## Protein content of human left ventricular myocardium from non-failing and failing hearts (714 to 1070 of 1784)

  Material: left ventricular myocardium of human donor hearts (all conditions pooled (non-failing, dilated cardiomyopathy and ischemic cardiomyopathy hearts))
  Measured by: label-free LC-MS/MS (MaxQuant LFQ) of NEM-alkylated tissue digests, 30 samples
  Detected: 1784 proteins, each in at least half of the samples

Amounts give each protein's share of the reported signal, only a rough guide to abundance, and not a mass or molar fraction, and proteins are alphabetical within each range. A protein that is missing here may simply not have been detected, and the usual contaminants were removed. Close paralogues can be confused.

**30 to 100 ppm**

| gene name | accession | protein |
| --- | --- | --- |
| AARS1 | P49588 | Alanine--tRNA ligase, cytoplasmic |
| AASS | Q9UDR5 | Alpha-aminoadipic semialdehyde synthase, mitochondrial |
| ABCB7 | O75027 | Iron-sulfur clusters transporter ABCB7, mitochondrial |
| ABHD11 | Q8NFV4 | sn-1-specific diacylglycerol lipase ABHD11 |
| ACAD8 | Q9UKU7 | Isobutyryl-CoA dehydrogenase, mitochondrial |
| ACAD9 | Q9H845 | Complex I assembly factor ACAD9, mitochondrial |
| ACTR3 | P61158 | Actin-related protein 3 |
| ACYP2 | P14621 | Acylphosphatase-2 |
| ADH1B/ADH1A/ADH1C | P00325 | All-trans-retinol dehydrogenase [NAD(+)] ADH1B |
| ADHFE1 | Q8IWW8 | Hydroxyacid-oxoacid transhydrogenase, mitochondrial |
| AHSA1 | O95433 | Activator of 90 kDa heat shock protein ATPase homolog 1 |
| AHSG | P02765 | Alpha-2-HS-glycoprotein |
| ALDH1B1 | P30837 | Aldehyde dehydrogenase X, mitochondrial |
| ALDH3A2 | P51648 | Aldehyde dehydrogenase family 3 member A2 |
| AMBP | P02760 | Protein AMBP |
| ANXA4 | P09525 | Annexin A4 |
| AP2A1 | O95782 | AP-2 complex subunit alpha-1 |
| APOB | P04114 | Apolipoprotein B-100 |
| APOH | P02749 | Beta-2-glycoprotein 1 |
| APPL1 | Q9UKG1 | DCC-interacting protein 13-alpha |
| ARL3 | P36405 | ADP-ribosylation factor-like protein 3 |
| ARMT1 | Q9H993 | Damage-control phosphatase ARMT1 |
| ARPC4 | P59998 | Actin-related protein 2/3 complex subunit 4 |
| ASPN | Q9BXN1 | Asporin |
| ATP1A1 | P05023 | Sodium/potassium-transporting ATPase subunit alpha-1 |
| ATP2B4 | P23634 | Plasma membrane calcium-transporting ATPase 4 |
| ATPAF1 | Q5TC12 | ATP synthase mitochondrial F1 complex assembly factor 1 |
| AUH | Q13825 | Methylglutaconyl-CoA hydratase, mitochondrial |
| AZGP1 | P25311 | Zinc-alpha-2-glycoprotein |
| BCL2L13 | Q9BXK5 | Bcl-2-like protein 13 |
| BCS1L | Q9Y276 | Mitochondrial chaperone BCS1 |
| C4B | P0C0L5 | Complement C4-B |
| CA2 | P00918 | Carbonic anhydrase 2 |
| CACNA2D1 | P54289 | Voltage-dependent calcium channel subunit alpha-2/delta-1 |
| CALU | O43852 | Calumenin |
| CAND2 | O75155 | Cullin-associated NEDD8-dissociated protein 2 |
| CAP1 | Q01518 | Adenylyl cyclase-associated protein 1 |
| CAPN1 | P07384 | Calpain-1 catalytic subunit |
| CAPN2 | P17655 | Calpain-2 catalytic subunit |
| CAVIN4 | Q5BKX8 | Caveolae-associated protein 4 |
| CCT5 | P48643 | T-complex protein 1 subunit epsilon |
| CCT7 | Q99832 | T-complex protein 1 subunit eta |
| CDC42 | P60953 | Cell division control protein 42 homolog |
| CDS2 | O95674 | Phosphatidate cytidylyltransferase 2 |
| CES1 | P23141 | Liver carboxylesterase 1 |
| CES2 | O00748 | Cocaine esterase |
| CFH | P08603 | Complement factor H |
| CLGN | O14967 | Calmegin |
| CLTB | P09497 | Clathrin light chain B |
| CMBL | Q96DG6 | Carboxymethylenebutenolidase homolog |
| CMPK1 | P30085 | UMP-CMP kinase |
| CNN1 | P51911 | Calponin-1 |
| COA3 | Q9Y2R0 | Cytochrome c oxidase assembly factor 3 homolog, mitochondrial |
| COL4A2 | P08572 | Collagen alpha-2(IV) chain |
| COPB1 | P53618 | Coatomer subunit beta |
| COPS2 | P61201 | COP9 signalosome complex subunit 2 |
| COPS6 | Q7L5N1 | COP9 signalosome complex subunit 6 |
| COQ3 | Q9NZJ6 | Ubiquinone biosynthesis O-methyltransferase, mitochondrial |
| CPNE3 | O75131 | Copine-3 |
| CSE1L | P55060 | Exportin-2 |
| CSNK2A1/CSNK2A3 | P68400 | Casein kinase II subunit alpha |
| CTSZ | Q9UBR2 | Cathepsin Z |
| DARS1 | P14868 | Aspartate--tRNA ligase, cytoplasmic |
| DCTN1 | Q14203 | Dynactin subunit 1 |
| DDAH2 | O95865 | Putative hydrolase DDAH2 |
| DDX1 | Q92499 | ATP-dependent RNA helicase DDX1 |
| DDX17 | Q92841 | Probable ATP-dependent RNA helicase DDX17 |
| DNAJA3 | Q96EY1 | DnaJ homolog subfamily A member 3, mitochondrial |
| DNAJB4 | Q9UDY4 | DnaJ homolog subfamily B member 4 |
| DNAJB6 | O75190 | DnaJ homolog subfamily B member 6 |
| DNAJC11 | Q9NVH1 | DnaJ homolog subfamily C member 11 |
| DNM2 | P50570 | Dynamin-2 |
| DNPEP | Q9ULA0 | Aspartyl aminopeptidase |
| DYNC1I2 | Q13409 | Cytoplasmic dynein 1 intermediate chain 2 |
| DYNLL2 | Q96FJ2 | Dynein light chain 2, cytoplasmic |
| DYNLRB1 | Q9NP97 | Dynein light chain roadblock-type 1 |
| ECHDC1 | Q9NTX5 | Ethylmalonyl-CoA decarboxylase |
| ECHDC3 | Q96DC8 | Enoyl-CoA hydratase domain-containing protein 3, mitochondrial |
| EEF1B2 | P24534 | Elongation factor 1-beta |
| EHD3 | Q9NZN3 | EH domain-containing protein 3 |
| EIF3L | Q9Y262 | Eukaryotic translation initiation factor 3 subunit L |
| EIF4G1 | Q04637 | Eukaryotic translation initiation factor 4 gamma 1 |
| EIF5B | O60841 | Eukaryotic translation initiation factor 5B |
| ELAVL1 | Q15717 | ELAV-like protein 1 |
| ELOC | Q15369 | Elongin-C |
| EMD | P50402 | Emerin |
| EML2 | O95834 | Echinoderm microtubule-associated protein-like 2 |
| EPHX1 | P07099 | Epoxide hydrolase 1 |
| EPHX2 | P34913 | Bifunctional epoxide hydrolase 2 |
| EPRS1 | P07814 | Bifunctional glutamate/proline--tRNA ligase |
| ERP29 | P30040 | Endoplasmic reticulum resident protein 29 |
| F13A1 | P00488 | Coagulation factor XIII A chain |
| F2 | P00734 | Prothrombin |
| FAHD1 | Q6P587 | Oxaloacetate tautomerase FAHD1, mitochondrial |
| FARSB | Q9NSD9 | Phenylalanine--tRNA ligase beta subunit |
| FBLN1 | P23142 | Fibulin-1 |
| FBLN5 | Q9UBX5 | Fibulin-5 |
| FIS1 | Q9Y3D6 | Mitochondrial fission 1 protein |
| FKBP2 | P26885 | Peptidyl-prolyl cis-trans isomerase FKBP2 |
| FKBP3 | Q00688 | Peptidyl-prolyl cis-trans isomerase FKBP3 |
| FLOT1 | O75955 | Flotillin-1 |
| FN3K | Q9H479 | Fructosamine-3-kinase |
| FUNDC2 | Q9BWH2 | FUN14 domain-containing protein 2 |
| FXN | Q16595 | Frataxin, mitochondrial |
| GAA | P10253 | Lysosomal alpha-glucosidase |
| GCSH | P23434 | Glycine cleavage system H protein, mitochondrial |
| GLRX | P35754 | Glutaredoxin-1 |
| GNAI2 | P04899 | Guanine nucleotide-binding protein G(i) subunit alpha-2 |
| GNG12 | Q9UBI6 | Guanine nucleotide-binding protein G(I)/G(S)/G(O) subunit gamma-12 |
| GNPDA1 | P46926 | Glucosamine-6-phosphate deaminase 1 |
| GPC1 | P35052 | Glypican-1 |
| GPS1 | Q13098 | COP9 signalosome complex subunit 1 |
| GPX1 | P07203 | Glutathione peroxidase 1 |
| GPX3 | P22352 | Glutathione peroxidase 3 |
| GRPEL1 | Q9HAV7 | GrpE protein homolog 1, mitochondrial |
| GSR | P00390 | Glutathione reductase, mitochondrial |
| GSS | P48637 | Glutathione synthetase |
| GSTT1 | P30711 | Glutathione S-transferase theta-1 |
| HEXB | P07686 | Beta-hexosaminidase subunit beta |
| HHATL | Q9HCP6 | Protein-cysteine N-palmitoyltransferase HHAT-like protein |
| HLA-B | P01889 | HLA class I histocompatibility antigen, B alpha chain |
| HNRNPA1/HNRNPA1L2 | P09651 | Heterogeneous nuclear ribonucleoprotein A1 |
| HNRNPC | P07910 | Heterogeneous nuclear ribonucleoproteins C1/C2 |
| HSD17B12 | Q53GQ0 | Very-long-chain 3-oxoacyl-CoA reductase |
| HSD17B4 | P51659 | Peroxisomal multifunctional enzyme type 2 |
| IBA57 | Q5T440 | Iron-sulfur cluster assembly factor IBA57, mitochondrial |
| IGHG3 | P01860 | Immunoglobulin heavy constant gamma 3 |
| IGHG4 | P01861 | Immunoglobulin heavy constant gamma 4 |
| ILF3 | Q12906 | Interleukin enhancer-binding factor 3 |
| ILVBL | A1L0T0 | 2-hydroxyacyl-CoA lyase 2 |
| IPO5 | O00410 | Importin-5 |
| IPO7 | O95373 | Importin-7 |
| ISCA2 | Q86U28 | Iron-sulfur cluster assembly 2 homolog, mitochondrial |
| ITIH2 | P19823 | Inter-alpha-trypsin inhibitor heavy chain H2 |
| ITIH4 | Q14624 | Inter-alpha-trypsin inhibitor heavy chain H4 |
| JPH2 | Q9BR39 | Junctophilin-2 |
| KARS1 | Q15046 | Lysine--tRNA ligase |
| KCTD12 | Q96CX2 | BTB/POZ domain-containing protein KCTD12 |
| KTN1 | Q86UP2 | Kinectin |
| L2HGDH | Q9H9P8 | L-2-hydroxyglutarate dehydrogenase, mitochondrial |
| LACTB | P83111 | Serine beta-lactamase-like protein LACTB, mitochondrial |
| LASP1 | Q14847 | LIM and SH3 domain protein 1 |
| LIMCH1 | Q9UPQ0 | LIM and calponin homology domains-containing protein 1 |
| LMAN1 | P49257 | Protein ERGIC-53 |
| LMCD1 | Q9NZU5 | LIM and cysteine-rich domains protein 1 |
| LNPEP | Q9UIQ6 | Leucyl-cystinyl aminopeptidase |
| LPP | Q93052 | Lipoma-preferred partner |
| LRPAP1 | P30533 | Alpha-2-macroglobulin receptor-associated protein |
| LRRC47 | Q8N1G4 | Leucine-rich repeat-containing protein 47 |
| LYPLA1 | O75608 | Acyl-protein thioesterase 1 |
| LYPLAL1 | Q5VWZ2 | Lysophospholipase-like protein 1 |
| MAP3K20 | Q9NYL2 | Mitogen-activated protein kinase kinase kinase 20 |
| MAPT | P10636 | Microtubule-associated protein tau |
| MATR3 | P43243 | Matrin-3 |
| MAVS | Q7Z434 | Mitochondrial antiviral-signaling protein |
| MCAM | P43121 | Cell surface glycoprotein MUC18 |
| ME3 | Q16798 | NADP-dependent malic enzyme, mitochondrial |
| MFF | Q9GZY8 | Mitochondrial fission factor |
| MFGE8 | Q08431 | Lactadherin |
| MFN2 | O95140 | Mitofusin-2 |
| MIF | P14174 | Macrophage migration inhibitory factor |
| MIX23 | Q4VC31 | Protein MIX23 |
| MPC2 | O95563 | Mitochondrial pyruvate carrier 2 |
| MPST | P25325 | 3-mercaptopyruvate sulfurtransferase |
| MT-ND1 | P03886 | NADH-ubiquinone oxidoreductase chain 1 |
| MVP | Q14764 | Major vault protein |
| MXRA7 | P84157 | Matrix-remodeling-associated protein 7 |
| MYL7 | Q01449 | Myosin regulatory light chain 2, atrial isoform |
| MYL9 | P24844 | Myosin regulatory light polypeptide 9 |
| MYO18A | Q92614 | Unconventional myosin-XVIIIa |
| MYO18B | Q8IUG5 | Unconventional myosin-XVIIIb |
| MYPN | Q86TC9 | Myopalladin |
| MYZAP | P0CAP1 | Myocardial zonula adherens protein |
| NAP1L1 | P55209 | Nucleosome assembly protein 1-like 1 |
| NAP1L4 | Q99733 | Nucleosome assembly protein 1-like 4 |
| NCEH1 | Q6PIU2 | Neutral cholesterol ester hydrolase 1 |
| NDRG1 | Q92597 | Protein NDRG1 |
| NDRG4 | Q9ULP0 | Protein NDRG4 |
| NDUFB1 | O75438 | NADH dehydrogenase [ubiquinone] 1 beta subcomplex subunit 1 |
| NDUFB6 | O95139 | NADH dehydrogenase [ubiquinone] 1 beta subcomplex subunit 6 |
| NDUFC2/NDUFC2-KCTD14 | O95298 | NADH dehydrogenase [ubiquinone] 1 subunit C2 |
| NDUFV3 | P56181 | NADH dehydrogenase [ubiquinone] flavoprotein 3, mitochondrial |
| NHLRC2 | Q8NBF2 | NHL repeat-containing protein 2 |
| NIPSNAP1 | Q9BPW8 | Protein NipSnap homolog 1 |
| NIPSNAP3A | Q9UFN0 | Protein NipSnap homolog 3A |
| NIT1 | Q86X76 | Deaminated glutathione amidase |
| NIT2 | Q9NQR4 | Omega-amidase NIT2 |
| NOL3 | O60936 | Nucleolar protein 3 |
| NPM1 | P06748 | Nucleophosmin |
| NSFL1C | Q9UNZ2 | NSFL1 cofactor p47 |
| NUDT4B/NUDT4 | A0A024RBG1 | Diphosphoinositol polyphosphate phosphohydrolase NUDT4B |
| OCIAD1 | Q9NX40 | OCIA domain-containing protein 1 |
| OLA1 | Q9NTK5 | Obg-like ATPase 1 |
| OPLAH | O14841 | 5-oxoprolinase |
| OXSR1 | O95747 | Serine/threonine-protein kinase OSR1 |
| P0DOX2 | P0DOX2 | Immunoglobulin alpha-2 heavy chain |
| PABPC4 | Q13310 | Polyadenylate-binding protein 4 |
| PALM2AKAP2 | Q9Y2D5 | PALM2-AKAP2 fusion protein |
| PANK4 | Q9NVE7 | 4'-phosphopantetheine phosphatase |
| PARVA | Q9NVD7 | Alpha-parvin |
| PDE3A | Q14432 | cGMP-inhibited 3',5'-cyclic phosphodiesterase 3A |
| PDIA4 | P13667 | Protein disulfide-isomerase A4 |
| PDP1 | Q9P0J1 | [Pyruvate dehydrogenase [acetyl-transferring]]-phosphatase 1, mitochondrial |
| PDXK | O00764 | Pyridoxal kinase |
| PERM1 | Q5SV97 | PGC-1 and ERR-induced regulator in muscle protein 1 |
| PGRMC2 | O15173 | Membrane-associated progesterone receptor component 2 |
| PHPT1 | Q9NRX4 | 14 kDa phosphohistidine phosphatase |
| PLS3 | P13797 | Plastin-3 |
| PMPCA | Q10713 | Mitochondrial-processing peptidase subunit alpha |
| POPDC1 | Q8NE79 | Popeye domain-containing protein 1 |
| PPA2 | Q9H2U2 | Inorganic pyrophosphatase 2, mitochondrial |
| PPIF | P30405 | Peptidyl-prolyl cis-trans isomerase F, mitochondrial |
| PPP1CB/PPP1CA | P62140 | Serine/threonine-protein phosphatase PP1-beta catalytic subunit |
| PPP1R12C | Q9BZL4 | Protein phosphatase 1 regulatory subunit 12C |
| PPP1R13L | Q8WUF5 | RelA-associated inhibitor |
| PPP2R2A | P63151 | Serine/threonine-protein phosphatase 2A 55 kDa regulatory subunit B alpha isoform |
| PPP5C | P53041 | Serine/threonine-protein phosphatase 5 |
| PPT1 | P50897 | Palmitoyl-protein thioesterase 1 |
| PRKAA2 | P54646 | 5'-AMP-activated protein kinase catalytic subunit alpha-2 |
| PRKACA | P17612 | cAMP-dependent protein kinase catalytic subunit alpha |
| PRKACB | P22694 | cAMP-dependent protein kinase catalytic subunit beta |
| PRPH | P41219 | Peripherin |
| PRXL2A | Q9BRX8 | Peroxiredoxin-like 2A |
| PSMA1 | P25786 | Proteasome subunit alpha type-1 |
| PSMA2 | P25787 | Proteasome subunit alpha type-2 |
| PSMA3 | P25788 | Proteasome subunit alpha type-3 |
| PSMA4 | P25789 | Proteasome subunit alpha type-4 |
| PSMA6 | P60900 | Proteasome subunit alpha type-6 |
| PSMB2 | P49721 | Proteasome subunit beta type-2 |
| PSMB3 | P49720 | Proteasome subunit beta type-3 |
| PSMB4 | P28070 | Proteasome subunit beta type-4 |
| PSMC1 | P62191 | 26S proteasome regulatory subunit 4 |
| PSMC2 | P35998 | 26S proteasome regulatory subunit 7 |
| PSMC4 | P43686 | 26S proteasome regulatory subunit 6B |
| PSMC5 | P62195 | 26S proteasome regulatory subunit 8 |
| PSMD1 | Q99460 | 26S proteasome non-ATPase regulatory subunit 1 |
| PSMD11 | O00231 | 26S proteasome non-ATPase regulatory subunit 11 |
| PSMD12 | O00232 | 26S proteasome non-ATPase regulatory subunit 12 |
| PSMD13 | Q9UNM6 | 26S proteasome non-ATPase regulatory subunit 13 |
| PSMD14 | O00487 | 26S proteasome non-ATPase regulatory subunit 14 |
| PSMD2 | Q13200 | 26S proteasome non-ATPase regulatory subunit 2 |
| PSMD3 | O43242 | 26S proteasome non-ATPase regulatory subunit 3 |
| PSMD4 | P55036 | 26S proteasome non-ATPase regulatory subunit 4 |
| PSME1 | Q06323 | Proteasome activator complex subunit 1 |
| PTCD3 | Q96EY7 | Small ribosomal subunit protein mS39 |
| QARS1 | P47897 | Glutamine--tRNA ligase |
| RAB10 | P61026 | Ras-related protein Rab-10 |
| RAB14 | P61106 | Ras-related protein Rab-14 |
| RAB18 | Q9NP72 | Ras-related protein Rab-18 |
| RAB1A | P62820 | Ras-related protein Rab-1A |
| RAD23A | P54725 | UV excision repair protein RAD23 homolog A |
| RAD23B | P54727 | UV excision repair protein RAD23 homolog B |
| RAP1A/RAP1B/RAP1BL | P62834 | Ras-related protein Rap-1A |
| RARS1 | P54136 | Arginine--tRNA ligase, cytoplasmic |
| RBMX/RBMXL1 | P38159 | RNA-binding motif protein, X chromosome |
| RDH14 | Q9HBH5 | Retinol dehydrogenase 14 |
| RDX | P35241 | Radixin |
| REXO2 | Q9Y3B8 | Oligoribonuclease, mitochondrial |
| RHOA/RHOC | P61586 | Transforming protein RhoA |
| RHOG | P84095 | Rho-related GTP-binding protein RhoG |
| RMDN1 | Q96DB5 | Regulator of microtubule dynamics protein 1 |
| RPL13 | P26373 | Large ribosomal subunit protein eL13 |
| RPL15 | P61313 | Large ribosomal subunit protein eL15 |
| RPL18 | Q07020 | Large ribosomal subunit protein eL18 |
| RPL4 | P36578 | Large ribosomal subunit protein uL4 |
| RPL5 | P46777 | Large ribosomal subunit protein uL18 |
| RPL7 | P18124 | Large ribosomal subunit protein uL30 |
| RPL9 | P32969 | Large ribosomal subunit protein uL6 |
| RPN2 | P04844 | Dolichyl-diphosphooligosaccharide--protein glycosyltransferase subunit 2 |
| RPS14 | P62263 | Small ribosomal subunit protein uS11 |
| RPS15A | P62244 | Small ribosomal subunit protein uS8 |
| RPS18 | P62269 | Small ribosomal subunit protein uS13 |
| RPS2 | P15880 | Small ribosomal subunit protein uS5 |
| RPS28 | P62857 | Small ribosomal subunit protein eS28 |
| RPS4X | P62701 | Small ribosomal subunit protein eS4, X isoform |
| RRAS | P10301 | Ras-related protein R-Ras |
| RRBP1 | Q9P2E9 | Ribosome-binding protein 1 |
| RSU1 | Q15404 | Ras suppressor protein 1 |
| RTCB | Q9Y3I0 | RNA-splicing ligase RtcB homolog |
| RTRAF | Q9Y224 | RNA transcription, translation and transport factor protein |
| S100A11 | P31949 | Protein S100-A11 |
| S100A9 | P06702 | Protein S100-A9 |
| SAR1A | Q9NR31 | Small COPII coat GTPase SAR1A |
| SARS2 | Q9NP81 | Serine--tRNA ligase, mitochondrial |
| SCAMP3 | O14828 | Secretory carrier-associated membrane protein 3 |
| SCRN2 | Q96FV2 | Secernin-2 |
| SEC22B | O75396 | Vesicle-trafficking protein SEC22b |
| SEPTIN7 | Q16181 | Septin-7 |
| SERBP1 | Q8NC51 | SERPINE1 mRNA-binding protein 1 |
| SERPINF1 | P36955 | Pigment epithelium-derived factor |
| SERPING1 | P05155 | Plasma protease C1 inhibitor |
| SERPINH1 | P50454 | Serpin H1 |
| SF3A1 | Q15459 | Splicing factor 3A subunit 1 |
| SFPQ | P23246 | Splicing factor, proline- and glutamine-rich |
| SH3BGRL | O75368 | Adapter SH3BGRL |
| SH3BGRL3 | Q9H299 | SH3 domain-binding glutamic acid-rich-like protein 3 |
| SIAE | Q9HAT2 | Sialate O-acetylesterase |
| SIRT5 | Q9NXA8 | NAD-dependent protein deacylase sirtuin-5, mitochondrial |
| SLC27A1 | Q6PCB7 | Long-chain fatty acid transport protein 1 |
| SLC27A6 | Q9Y2P4 | Long-chain fatty acid transport protein 6 |
| SLC8A1 | P32418 | Sodium/calcium exchanger 1 |
| SMPX | Q9UHP9 | Small muscular protein |
| SMTN | P53814 | Smoothelin |
| SND1 | Q7KZF4 | Staphylococcal nuclease domain-containing protein 1 |
| SNX1 | Q13596 | Sorting nexin-1 |
| SNX3 | O60493 | Sorting nexin-3 |
| SPEG | Q15772 | Striated muscle preferentially expressed protein kinase |
| SRI | P30626 | Sorcin |
| STAT3 | P40763 | Signal transducer and activator of transcription 3 |
| STRAP | Q9Y3F4 | Serine-threonine kinase receptor-associated protein |
| STX12 | Q86Y82 | Syntaxin-12 |
| SUOX | P51687 | Sulfite oxidase, mitochondrial |
| SYNJ2BP | P57105 | Synaptojanin-2-binding protein |
| TACC2 | O95359 | Transforming acidic coiled-coil-containing protein 2 |
| TAX1BP3 | O14907 | Tax1-binding protein 3 |
| TBCA | O75347 | Tubulin-specific chaperone A |
| TFAM | Q00059 | Transcription factor A, mitochondrial |
| TFG | Q92734 | Protein TFG |
| TFRC | P02786 | Transferrin receptor protein 1 |
| TGFBI | Q15582 | Transforming growth factor-beta-induced protein ig-h3 |
| THBS4 | P35443 | Thrombospondin-4 |
| TIMM21 | Q9BVV7 | Mitochondrial import inner membrane translocase subunit Tim21 |
| TIMM50 | Q3ZCQ8 | Mitochondrial import inner membrane translocase subunit TIM50 |
| TINAGL1 | Q9GZM7 | Tubulointerstitial nephritis antigen-like |
| TJP1 | Q07157 | Tight junction protein 1 |
| TKT | P29401 | Transketolase |
| TMEM65 | Q6PI78 | Transmembrane protein 65 |
| TNPO1 | Q92973 | Transportin-1 |
| TOM1 | O60784 | Target of Myb1 membrane trafficking protein |
| TOM1L2 | Q6ZVM7 | TOM1-like protein 2 |
| TPM4 | P67936 | Tropomyosin alpha-4 chain |
| TRIM54 | Q9BYV2 | Tripartite motif-containing protein 54 |
| TWF2 | Q6IBS0 | Twinfilin-2 |
| TXLNB | Q8N3L3 | Beta-taxilin |
| TXN | P10599 | Thioredoxin |
| TXNL1 | O43396 | Thioredoxin-like protein 1 |
| TXNRD1 | Q16881 | Thioredoxin reductase 1, cytoplasmic |
| UBAP2L | Q14157 | Ubiquitin-associated protein 2-like |
| UBE2L3 | P68036 | Ubiquitin-conjugating enzyme E2 L3 |
| UBE2V1 | Q13404 | Ubiquitin-conjugating enzyme E2 variant 1 |
| UBQLN1 | Q9UMX0 | Ubiquilin-1 |
| UCHL3 | P15374 | Ubiquitin carboxyl-terminal hydrolase isozyme L3 |
| UGGT1 | Q9NYU2 | UDP-glucose:glycoprotein glucosyltransferase 1 |
| USO1 | O60763 | General vesicular transport factor p115 |
| USP14 | P54578 | Ubiquitin carboxyl-terminal hydrolase 14 |
| VAMP3 | Q15836 | Vesicle-associated membrane protein 3 |
| VAPB | O95292 | Vesicle-associated membrane protein-associated protein B/C |
| VARS1 | P26640 | Valine--tRNA ligase |
| VAT1 | Q99536 | Synaptic vesicle membrane protein VAT-1 homolog |
| VCAN | P13611 | Versican core protein |
| VPS28 | Q9UK41 | Vacuolar protein sorting-associated protein 28 homolog |
| VWA8 | A3KMH1 | von Willebrand factor A domain-containing protein 8 |
| XPNPEP1 | Q9NQW7 | Xaa-Pro aminopeptidase 1 |
| XRCC6 | P12956 | X-ray repair cross-complementing protein 6 |
| YBX1 | P67809 | Y-box-binding protein 1 |
| YBX3 | P16989 | Y-box-binding protein 3 |
| YWHAH | Q04917 | 14-3-3 protein eta |